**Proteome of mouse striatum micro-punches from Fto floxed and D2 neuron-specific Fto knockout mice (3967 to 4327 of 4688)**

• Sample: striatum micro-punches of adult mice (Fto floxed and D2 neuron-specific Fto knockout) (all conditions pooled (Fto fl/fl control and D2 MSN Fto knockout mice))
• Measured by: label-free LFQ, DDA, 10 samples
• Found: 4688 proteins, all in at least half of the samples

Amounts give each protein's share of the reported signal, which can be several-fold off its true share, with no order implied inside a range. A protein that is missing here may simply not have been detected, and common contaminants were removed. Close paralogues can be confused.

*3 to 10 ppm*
• 5730455P16Rik (Protein Njmu-R1)
• Aatk (Serine/threonine-protein kinase LMTK1)
• Abca1 (Phospholipid-transporting ATPase ABCA1)
• Abca5 (Cholesterol transporter ABCA5)
• Acan (Aggrecan core protein)
• Acot8 (Acyl-coenzyme A thioesterase 8)
• Adar (Double-stranded RNA-specific adenosine deaminase)
• Ahctf1 (Protein ELYS)
• Ahsa2 (Activator of 90 kDa heat shock protein ATPase homolog 2)
• Aifm3 (Apoptosis-inducing factor 3)
• Akap6 (A-kinase anchor protein 6)
• Akap8l (A-kinase anchor protein 8-like)
• Alg5 (Dolichyl-phosphate beta-glucosyltransferase)
• Alpl (Alkaline phosphatase, tissue-nonspecific isozyme)
• Ankrd13a (Ankyrin repeat domain-containing protein 13A)
• Ankrd13d (Ankyrin repeat domain-containing protein 13D)
• Anp32b (Acidic leucine-rich nuclear phosphoprotein 32 family member B)
• Arglu1 (Arginine and glutamate-rich protein 1)
• Arid1b (AT-rich interactive domain-containing protein 1B)
• Arih2 (E3 ubiquitin-protein ligase ARIH2)
• Arrb2 (Beta-arrestin-2)
• Arsa (Arylsulfatase A)
• Atg5 (Autophagy protein 5)
• Atrn (Attractin)
• Bad (Bcl2-associated agonist of cell death)
• Bbs1 (BBSome complex member BBS1)
• Bbs2 (BBSome complex member BBS2)
• Bbs4 (BBSome complex member BBS4)
• Bbs7 (BBSome complex member BBS7)
• Bicd2 (Protein bicaudal D homolog 2)
• Bod1l (Biorientation of chromosomes in cell division protein 1-like 1)
• Brap (BRCA1-associated protein)
• Btf3 (Transcription factor BTF3)
• C1qtnf4 (Complement C1q tumor necrosis factor-related protein 4)
• Cacnb2 (Voltage-dependent L-type calcium channel subunit beta-2)
• Cbx1 (Chromobox protein homolog 1)
• Cc2d1b (Coiled-coil and C2 domain-containing protein 1B)
• Ccdc25 (Coiled-coil domain-containing protein 25)
• Ccdc43 (Coiled-coil domain-containing protein 43)
• Ccdc85b (Coiled-coil domain-containing protein 85B)
• Cck (Cholecystokinin)
• Ccm2 (Cerebral cavernous malformations protein 2 homolog)
• Cd2bp2 (CD2 antigen cytoplasmic tail-binding protein 2)
• Cdc23 (Cell division cycle protein 23 homolog)
• Cdk16 (Cyclin-dependent kinase 16)
• Ces1c (Carboxylesterase 1C)
• Cherp (Calcium homeostasis endoplasmic reticulum protein)
• Chn2 (Beta-chimaerin)
• Ckm (Creatine kinase M-type)
• Cldn10 (Claudin-10)
• Clec2l (C-type lectin domain family 2 member L)
• Cnnm4 (Metal transporter CNNM4)
• Cnot4 (CCR4-NOT transcription complex subunit 4)
• Commd5 (COMM domain-containing protein 5)
• Coq10a (Coenzyme Q-binding protein COQ10 homolog B, mitochondrial)
• Cpeb3 (Cytoplasmic polyadenylation element-binding protein 3)
• Cpox (Oxygen-dependent coproporphyrinogen-III oxidase, mitochondrial)
• Cracd (Capping protein-inhibiting regulator of actin dynamics)
• Crppa (D-ribitol-5-phosphate cytidylyltransferase)
• Csnk1a1 (Casein kinase I isoform alpha)
• Cstf1 (Cleavage stimulation factor subunit 1)
• Ctss (Cathepsin S)
• Cttnbp2nl (CTTNBP2 N-terminal-like protein)
• Cutc (Copper homeostasis protein cutC homolog)
• Dars2 (Aspartate--tRNA ligase, mitochondrial)
• Ddx21 (Nucleolar RNA helicase 2)
• Dennd1a (DENN domain-containing protein 1A)
• Dhx29 (ATP-dependent RNA helicase DHX29)
• Dnajb14 (DnaJ homolog subfamily B member 14)
• Dnajc19 (Mitochondrial import inner membrane translocase subunit TIM14)
• Dpcd (Protein DPCD)
• Dpm1 (Dolichol-phosphate mannosyltransferase subunit 1)
• Dpp9 (Dipeptidyl peptidase 9)
• Dr1 (Protein Dr1)
• Drap1 (Dr1-associated corepressor)
• Dtnb (Dystrobrevin beta)
• Ebp (3-beta-hydroxysteroid-Delta(8),Delta(7)-isomerase)
• Edil3 (EGF-like repeat and discoidin I-like domain-containing protein 3)
• Efr3a (Protein EFR3 homolog A)
• Eif3m (Eukaryotic translation initiation factor 3 subunit M)
• Elp6 (Elongator complex protein 6)
• Emc7 (Endoplasmic reticulum membrane protein complex subunit 7)
• Ephb6 (Ephrin type-B receptor 6)
• Erlec1 (Endoplasmic reticulum lectin 1)
• Etnk1 (Ethanolamine kinase 1)
• Faf1 (FAS-associated factor 1)
• Fam110b (Protein FAM110B)
• Fam151b (Protein FAM151B)
• Fam185a (Protein FAM185A)
• Fam217b (Family with sequence similarity 217, member B)
• Fbxl18 (F-box and leucine-rich repeat protein 18)
• Fbxo42 (F-box only protein 42)
• Fcho2 (F-BAR domain only protein 2)
• Fdx1 (Adrenodoxin, mitochondrial)
• Fen1 (Flap endonuclease 1)
• Fig4 (Polyphosphoinositide phosphatase)
• Fnta (Protein farnesyltransferase/geranylgeranyltransferase type-1 subunit alpha)
• Frmd4a (FERM domain-containing protein 4A)
• Fundc1 (FUN14 domain-containing protein 1)
• Gabra3 (Gamma-aminobutyric acid receptor subunit alpha-3)
• Gamt (Guanidinoacetate N-methyltransferase)
• Gbf1 (Golgi-specific brefeldin A-resistance guanine nucleotide exchange factor 1)
• Get1 (Guided entry of tail-anchored proteins factor 1)
• Glcci1 (Glucocorticoid-induced transcript 1 protein)
• Gng11 (Guanine nucleotide-binding protein G(I)/G(S)/G(O) subunit gamma-11)
• Golga1 (Golgin subfamily A member 1)
• Gosr2 (Golgi SNAP receptor complex member 2)
• Gpc5 (Glypican-5)
• Gprasp2 (G-protein coupled receptor-associated sorting protein 2)
• Gramd1a (Protein Aster-A)
• Gramd4 (GRAM domain-containing protein 4)
• Grid1 (Glutamate receptor ionotropic, delta-1)
• Gsg1l (Germ cell-specific gene 1-like protein)
• Gtf2f1 (General transcription factor IIF subunit 1)
• Guf1 (Translation factor Guf1, mitochondrial)
• Hacd2 (Very-long-chain (3R)-3-hydroxyacyl-CoA dehydratase 2)
• Hax1 (HCLS1-associated protein X-1)
• Hcn3 (Potassium/sodium hyperpolarization-activated cyclic nucleotide-gated channel 3)
• Hddc3 (Guanosine-3',5'-bis(diphosphate) 3'-pyrophosphohydrolase MESH1)
• Hdhd5 (Haloacid dehalogenase-like hydrolase domain-containing 5)
• Herc1 (HECT-type E3 ubiquitin transferase)
• Homer2 (Homer protein homolog 2)
• Hook1 (Protein Hook homolog 1)
• Hs1bp3 (HCLS1-binding protein 3)
• Hsd17b7 (3-keto-steroid reductase/17-beta-hydroxysteroid dehydrogenase 7)
• Htatip2 (Protein HTATIP2)
• Htr1b (5-hydroxytryptamine receptor 1B)
• Ighm (Immunoglobulin heavy constant mu)
• Igkv5-39 (Immunoglobulin kappa variable 5-39)
• Igsf9b (Protein turtle homolog B)
• Il1rapl1 (Interleukin-1 receptor accessory protein-like 1)
• Irf2bpl (Probable E3 ubiquitin-protein ligase IRF2BPL)
• Itfg1 (T-cell immunomodulatory protein)
• Itga6 (Integrin alpha-6)
• Itgam (Integrin alpha-M)
• Itgb1bp1 (Integrin beta-1-binding protein 1)
• Itih3 (Inter-alpha-trypsin inhibitor heavy chain H3)
• Jakmip2 (Janus kinase and microtubule interacting protein 2)
• Jakmip3 (Janus kinase and microtubule-interacting protein 3)
• Jmy (Junction-mediating and -regulatory protein)
• Josd2 (Josephin-2)
• Jph4 (Junctophilin-4)
• Kcnh1 (Voltage-gated delayed rectifier potassium channel KCNH1)
• Kcnj4 (Inward rectifier potassium channel 4)
• Khdrbs2 (KH domain-containing, RNA-binding, signal transduction-associated protein 2)
• Kidins220 (Kinase D-interacting substrate of 220 kDa)
• Kif13b (Kinesin-like protein)
• Klc4 (Kinesin light chain 4)
• Klk1b22 (Kallikrein 1-related peptidase b22)
• Ldah (Lipid droplet-associated hydrolase)
• Lemd2 (LEM domain-containing protein 2)
• Lgmn (Legumain)
• Lingo2 (Leucine-rich repeat and immunoglobulin-like domain-containing nogo receptor-interacting protein 2)
• Lnpep (Leucyl-cystinyl aminopeptidase)
• Lrrtm2 (Leucine-rich repeat transmembrane neuronal protein 2)
• Magi3 (Membrane-associated guanylate kinase, WW and PDZ domain-containing protein 3)
• Map3k4 (Mitogen-activated protein kinase kinase kinase 4)
• Map4k5 (Mitogen-activated protein kinase kinase kinase kinase 5)
• Mapk8 (Mitogen-activated protein kinase 8)
• Mars2 (Methionine--tRNA ligase, mitochondrial)
• Mavs (Mitochondrial antiviral-signaling protein)
• Mea1 (Male-enhanced antigen 1)
• Mettl26 (Methyltransferase-like 26)
• Mios (GATOR2 complex protein MIOS)
• Mipep (Mitochondrial intermediate peptidase)
• Mlip (Muscular LMNA-interacting protein)
• Mmaa (Methylmalonic aciduria type A homolog, mitochondrial)
• Mmgt1 (ER membrane protein complex subunit 5)
• Mob1b/Mob1a (MOB kinase activator 1B)
• Mrpl18 (Large ribosomal subunit protein uL18m)
• Mrpl21 (Large ribosomal subunit protein bL21m)
• Mrpl38 (Large ribosomal subunit protein mL38)
• Mrpl43 (Large ribosomal subunit protein mL43)
• Mrpl44 (Large ribosomal subunit protein mL44)
• Mrpl9 (Large ribosomal subunit protein bL9m)
• Mrps2 (Small ribosomal subunit protein uS2m)
• Mtif2 (Translation initiation factor IF-2, mitochondrial)
• Mtmr12 (Myotubularin-related protein 12)
• Nars2 (Asparaginyl-tRNA synthetase)
• Nasp (Nuclear autoantigenic sperm protein)
• Nck2 (Cytoplasmic protein NCK2)
• Nlrx1 (NLR family member X1)
• Noct (Nocturnin)
• Nptx2 (Neuronal pentraxin-2)
• Nsdhl (Sterol-4-alpha-carboxylate 3-dehydrogenase, decarboxylating)
• Nsun2 (RNA cytosine C(5)-methyltransferase NSUN2)
• Ntng1 (Netrin-G1)
• Nup37 (Nucleoporin Nup37)
• Nxf1 (Nuclear RNA export factor 1)
• Ogfrl1 (Opioid growth factor receptor-like protein 1)
• Oxa1l (Mitochondrial inner membrane protein OXA1L)
• Pars2 (Probable proline--tRNA ligase, mitochondrial)
• Pbrm1 (Protein polybromo-1)
• Pbx1/Pbx2 (Pre-B-cell leukemia transcription factor 1)
• Pcid2 (PCI domain-containing protein 2)
• Pcif1 (mRNA (2'-O-methyladenosine-N(6)-)-methyltransferase)
• Pcsk1 (Neuroendocrine convertase 1)
• Pde8b (High affinity cAMP-specific and IBMX-insensitive 3',5'-cyclic phosphodiesterase 8B)
• Peak1 (Inactive tyrosine-protein kinase PEAK1)
• Pelp1 (Proline-, glutamic acid- and leucine-rich protein 1)
• Pigt (GPI-anchor transamidase component PIGT)
• Pip4p2 (Type 2 phosphatidylinositol 4,5-bisphosphate 4-phosphatase)
• Pir (Pirin)
• Pisd (Phosphatidylserine decarboxylase proenzyme, mitochondrial)
• Plbd2 (Putative phospholipase B-like 2)
• Plin4 (Perilipin-4)
• Pnck (Calcium/calmodulin-dependent protein kinase type 1B)
• Pnkd (Probable thioesterase PNKD)
• Pogz (Pogo transposable element with ZNF domain)
• Pon2 (Serum paraoxonase/arylesterase 2)
• Ppcdc (Phosphopantothenoylcysteine decarboxylase)
• Ppp1r8 (Nuclear inhibitor of protein phosphatase 1)
• Prcc (Papillary Renal Cell carcinoma (Translocation-associated))
• Prkra (Interferon-inducible double-stranded RNA-dependent protein kinase activator A)
• Prorsd1 (Prolyl-tRNA synthetase associated domain-containing protein 1)
• Prpf40a (Pre-mRNA-processing factor 40 homolog A)
• Prrc1 (Protein PRRC1)
• Psmd10 (26S proteasome non-ATPase regulatory subunit 10)
• Pter (N-acetyltaurine hydrolase)
• Ptprg (Receptor-type tyrosine-protein phosphatase gamma)
• Pum1 (Pumilio homolog 1)
• Q922M7 (Ashwin)
• Q9CPS8 (Small membrane A-kinase anchor protein)
• R3hdm2 (R3H domain-containing protein 2)
• Rab39b (Ras-related protein Rab-39B)
• Rab9a (Ras-related protein Rab-9A)
• Rab9b (Ras-related protein Rab-9B)
• Rasd2 (GTP-binding protein Rhes)
• Rbmxl1 (RNA binding motif protein, X-linked-like-1)
• Rell2 (RELT-like protein 2)
• Rftn1 (Raftlin)
• Rgs12 (Regulator of G-protein signaling 12)
• Rnf31 (E3 ubiquitin-protein ligase RNF31)
• Romo1 (Reactive oxygen species modulator 1)
• Rpa3 (Replication protein A 14 kDa subunit)
• Rps6ka1 (Ribosomal protein S6 kinase alpha-1)
• Rps6kc1 (Ribosomal protein S6 kinase delta-1)
• Ryr3 (Ryanodine receptor 3)
• S100a16 (Protein S100-A16)
• S100b (Protein S100-B)
• Sbf2 (Myotubularin-related protein 13)
• Scaper (S phase cyclin A-associated protein in the ER)
• Scrg1 (Scrapie-responsive protein 1)
• Sdhaf4 (Succinate dehydrogenase assembly factor 4, mitochondrial)
• Sec61a2/Sec61a1 (Protein transport protein Sec61 subunit alpha isoform 2)
• Sel1l (Protein sel-1 homolog 1)
• Serpina1b (Alpha-1-antitrypsin 1-2)
• Sfr1 (Swi5-dependent recombination DNA repair protein 1 homolog)
• Sh2d3c (SH2 domain-containing protein 3C)
• Sh3bgrl2 (SH3 domain-binding glutamic acid-rich-like protein 2)
• Slc12a9 (Solute carrier family 12 member 9)
• Slc25a42 (Mitochondrial coenzyme A transporter SLC25A42)
• Slc39a7 (Zinc transporter SLC39A7)
• Smarcal1 (SWI/SNF-related matrix-associated actin-dependent regulator of chromatin subfamily A-like protein 1)
• Smchd1 (Structural maintenance of chromosomes flexible hinge domain-containing protein 1)
• Snrnp40 (U5 small nuclear ribonucleoprotein 40 kDa protein)
• Snrpb2 (U2 small nuclear ribonucleoprotein B'')
• Sorcs3 (VPS10 domain-containing receptor SorCS3)
• Spag1 (Sperm-associated antigen 1)
• Spag7 (Sperm-associated antigen 7)
• Spata13 (Spermatogenesis-associated protein 13)
• Speg (Striated muscle-specific serine/threonine-protein kinase)
• Spin1 (Spindlin-1)
• Spred2 (Sprouty-related, EVH1 domain-containing protein 2)
• Spryd7 (SPRY domain-containing protein 7)
• Ssr4 (Translocon-associated protein subunit delta)
• St8sia3 (Alpha-N-acetylneuraminate alpha-2,8-sialyltransferase ST8SIA3)
• Stat5b/Stat5a (Signal transducer and activator of transcription 5B)
• Stau2 (Double-stranded RNA-binding protein Staufen homolog 2)
• Stk25 (Serine/threonine-protein kinase 25)
• Stk4 (Serine/threonine-protein kinase 4)
• Stmn4 (Stathmin-4)
• Strada (STE20-related kinase adapter protein alpha)
• Stt3b (Dolichyl-diphosphooligosaccharide--protein glycosyltransferase subunit STT3B)
• Stx5 (Syntaxin-5)
• Syt13 (Synaptotagmin-13)
• Szrd1 (SUZ RNA-binding domain-containing)
• Tamalin (General receptor for phosphoinositides 1-associated scaffold protein)
• Tango2 (Transport and Golgi organization 2 homolog)
• Tbc1d23 (TBC1 domain family member 23)
• Tbc1d7 (TBC1 domain family member 7)
• Tbck (TBC domain-containing protein kinase-like protein)
• Tcf20 (Transcription factor 20)
• Tdrd3 (Tudor domain-containing protein 3)
• Them6 (Protein THEM6)
• Thg1l (Probable tRNA(His) guanylyltransferase)
• Thoc1 (THO complex subunit 1)
• Thoc2 (THO complex subunit 2)
• Timmdc1 (Complex I assembly factor TIMMDC1, mitochondrial)
• Tmed2 (Transmembrane emp24 domain-containing protein 2)
• Tmem63a (Mechanosensitive cation channel TMEM63A)
• Tmem68 (DGAT1/2-independent enzyme synthesizing storage lipids)
• Tmem94 (Transmembrane protein 94)
• Top3b (DNA topoisomerase 3-beta-1)
• Tor1aip1 (Torsin-1A-interacting protein 1)
• Trank1 (TPR and ankyrin repeat-containing protein 1)
• Trappc13 (Trafficking protein particle complex subunit 13)
• Trappc2 (Trafficking protein particle complex subunit 2)
• Trappc2l (Trafficking protein particle complex subunit 2-like protein)
• Triap1 (TP53-regulated inhibitor of apoptosis 1)
• Trip12 (E3 ubiquitin-protein ligase TRIP12)
• Tstd3 (Thiosulfate sulfurtransferase/rhodanese-like domain-containing protein 3)
• Ttc5 (Tetratricopeptide repeat protein 5)
• Tubg1/Tubg2 (Tubulin gamma-1 chain)
• Tubgcp3 (Gamma-tubulin complex component 3)
• Tusc2 (Tumor suppressor candidate 2)
• Ube2g1 (Ubiquitin-conjugating enzyme E2 G1)
• Ube2j1 (Ubiquitin-conjugating enzyme E2 J1)
• Ube3b (Ubiquitin-protein ligase E3B)
• Ubr1 (E3 ubiquitin-protein ligase UBR1)
• Uck1/Uck2 (Uridine-cytidine kinase 1)
• Ufsp1 (Ufm1-specific protease 1)
• Ugt8 (2-hydroxyacylsphingosine 1-beta-galactosyltransferase)
• Unc5a (Netrin receptor UNC5A)
• Upf2 (Regulator of nonsense transcripts 2)
• Upf3b (UPF3 regulator of nonsense transcripts homolog B (yeast))
• Urod (Uroporphyrinogen decarboxylase)
• Usp10 (Ubiquitin carboxyl-terminal hydrolase 10)
• Usp46 (Ubiquitin carboxyl-terminal hydrolase 46)
• Usp54 (Ubiquitin carboxyl-terminal hydrolase 54)
• Vamp8 (Vesicle-associated membrane protein 8)
• Vps26c (Vacuolar protein sorting-associated protein 26C)
• Vps39 (Vam6/Vps39-like protein)
• Washc5 (WASH complex subunit 5)
• Wdr26 (WD repeat-containing protein 26)
• Wdr45b (WD repeat domain phosphoinositide-interacting protein 3)
• Wdr81 (WD repeat-containing protein 81)
• Yrdc (Threonylcarbamoyl-AMP synthase)
• Zbtb7a (Zinc finger and BTB domain-containing protein 7A)
• Zc3h14 (Zinc finger CCCH domain-containing protein 14)
• Zc3hc1 (Zinc finger C3HC-type protein 1)
• Znf326 (DBIRD complex subunit ZNF326)
• Zng1 (Zinc-regulated GTPase metalloprotein activator 1)
• Zw10 (Centromere/kinetochore protein zw10 homolog)
• Zyg11b (Protein zyg-11 homolog B)

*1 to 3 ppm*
• 5031439G07Rik (Uncharacterized protein KIAA0930 homolog)
• Aacs (Acetoacetyl-CoA synthetase)
• Arl2 (ADP-ribosylation factor-like protein 2)
• Bnip3l (BCL2/adenovirus E1B 19 kDa protein-interacting protein 3-like)
• Clip4 (CAP-Gly domain-containing linker protein 4)
• Cobll1 (Cordon-bleu protein-like 1)
• Cth (Cystathionine gamma-lyase)
• Fads1 (Acyl-CoA (8-3)-desaturase)
• Fat3 (Protocadherin Fat 3)
• Fhip1b (FHF complex subunit HOOK-interacting protein 1B)
• Mrps25 (Small ribosomal subunit protein mS25)
• Mrs2 (Magnesium transporter MRS2 homolog, mitochondrial)
• Npy (Pro-neuropeptide Y)
• Pik3cb (Phosphatidylinositol 4,5-bisphosphate 3-kinase catalytic subunit beta isoform)
• Prr7 (Proline-rich protein 7)
• Rnf40 (E3 ubiquitin-protein ligase BRE1B)
• Smarca4 (SWI/SNF-related matrix-associated actin-dependent regulator of chromatin subfamily A member 4)
• Strip1 (Striatin-interacting protein 1)
• Tab1 (TGF-beta-activated kinase 1 and MAP3K7-binding protein 1)
• Tle5 (TLE family member 5)
• Tmem109 (Voltage-gated monoatomic cation channel TMEM109)
• Ulk3 (Serine/threonine-protein kinase ULK3)
• Utrn (Utrophin)
• Vezt (Vezatin)
• Vipas39 (Spermatogenesis-defective protein 39 homolog)
• Washc3 (WASH complex subunit 3)